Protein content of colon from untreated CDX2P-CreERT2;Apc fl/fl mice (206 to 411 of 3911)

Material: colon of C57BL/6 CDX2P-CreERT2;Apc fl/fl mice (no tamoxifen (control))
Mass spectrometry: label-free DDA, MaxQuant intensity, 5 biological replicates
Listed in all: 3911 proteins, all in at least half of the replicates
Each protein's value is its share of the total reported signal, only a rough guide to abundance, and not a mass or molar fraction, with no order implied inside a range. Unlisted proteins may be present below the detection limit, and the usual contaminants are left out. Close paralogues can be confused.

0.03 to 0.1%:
Acaa2
Acadl
Acads
Acadvl
Acat1
Acly
Acsf2
Actr2
Actr3
Adh1
Akr1a1
Akr1b1
Akr1c13
Aldh1a1
Anxa1
Anxa11
Aoc3
Arpc1b
Atic
Atp2a2
Atp5pb
B4galnt2
Bdh1
C3
Ca3
Calm3/Calm2/Calm1
Capza2
Cct2
Cct4
Cct5
Cct6a
Cct7
Cct8
Cdc42
Ces1d
Ckm
Clic1
Copa
Copb1
Copb2
Coro1c
Cox6b1
Cox6c
Crip1
Ctnnb1
Ctnnd1
Cyb5r3
Cyc1
Ddost
Ddx39b
Ddx3x/D1Pas1
Ddx5
Dhx9
Dld
Dnttip2
Dpysl2
Dsp
Eef1g
Eif3a
Eppk1
Eprs1
Esd
Etfb
Ethe1
Ezr
Fabp4
Fh
Fkbp4
Flnc
Gale
Gnai2
Gnb1
Gsn
Gsto1
H1-0
H1-1
H1-2
H2-D1/H2-L
Hadh
Hadhb
Hdlbp
Hint1
Hist1h2ap/Hist1h2ao/Hist1h2an/…
Hk1
Hnrnpa1
Hnrnpab
Hnrnpf
Hnrnpl
Hspa1a/Hspa1b
Hspa4
Hspb1
Hspe1
Hyou1
Idh3a
Immt
Iqgap2
Itgb1
Jup
Kpnb1
Krt7
Lap3
Lcp1
Lgals1
Lmnb1
Lpp
Lrrc59
Lta4h
Lum
Mpst
Myh8
Myo1a
Myo1d
Myo6
Nans
Ndufs1
Nme2
Npm1
Pa2g4
Pabpc1
Park7
Pcbp1
Pdia6
Pdlim1
Pdxdc1
Pebp1
Pfkl
Pfkp
Pgm1
Phb1
Phb2
Plcb3
Pls1
Pnp
Postn
Ppa1
Ppp1cb
Ppp2r1a
Prdx4
Prdx5
Psma1
Psma6
Psma7
Psme1
Psme2
Ptbp1
Pycard
Pygb
Rab11b
Rnh1
Rpl10/Rpl10l
Rpl10a
Rpl11
Rpl12
Rpl14
Rpl15
Rpl17
Rpl18
Rpl23a
Rpl27
Rpl30
Rpl5
Rpl7a
Rpl8
Rpl9
Rplp2
Rpn2
Rps10
Rps11
Rps15a
Rps16
Rps17
Rps18
Rps19
Rps20
Rps5
Rps6
Rps7
Serbp1
Serpina3k
Sfn
Sfpq
Slc25a4
Smtn
Snd1
Sri
Srsf3
Stat1
Stip1
Suclg1
Suclg2
Sult1a1
Sult1d1
Syncrip
Synm
Tcp1
Tm9sf2
Tpt1
Tubb5
Ugp2
Vars1
Vdac3
Wars1
Ybx1
Ywhab
Ywhah
Ywhaq